## Pseudomonas putida PP_5426, Uncharacterized protein

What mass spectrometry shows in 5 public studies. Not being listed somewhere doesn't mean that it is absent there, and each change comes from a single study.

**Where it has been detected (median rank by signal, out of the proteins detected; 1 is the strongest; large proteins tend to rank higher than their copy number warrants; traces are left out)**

  cultured cells	no. 600 of 2600 (5 studies, 440 to 1000)

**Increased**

  Pseudomonas putida KT2440 CRISPRi strains engineered for isoprenol production; CRISPRi PP_0368+PP_0751+PP_0812+PP_0815 vs control strain: 1.5x (n=3)
  Pseudomonas putida KT2440 CRISPRi strains engineered for isoprenol production; CRISPRi PP_0812+PP_0815+PP_4189 vs control strain: 1.5x (n=3)
  Pseudomonas putida KT2440 CRISPRi strains engineered for isoprenol production; CRISPRi PP_0813+PP_0814+PP_0815 vs control strain: 1.7x (n=3)

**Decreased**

  Pseudomonas putida KT2440 CRISPRi strains engineered for isoprenol production; CRISPRi PP_0368+PP_0437 vs control strain: 1.6x (n=3)
  Pseudomonas putida KT2440 CRISPRi strains engineered for isoprenol production; CRISPRi PP_0812+PP_0813+PP_1317 vs control strain: 1.5x (n=3)
  Pseudomonas putida KT2440 CRISPRi strains engineered for isoprenol production; CRISPRi PP_0812+PP_0813+PP_4189 vs control strain: 1.8x (n=3)
  rhamnolipid-producing Pseudomonas putida JAG1 (KT2440 derivative) cells grown in M9 mineral medium; acetate vs glucose as sole carbon source: 1.9x (n=5)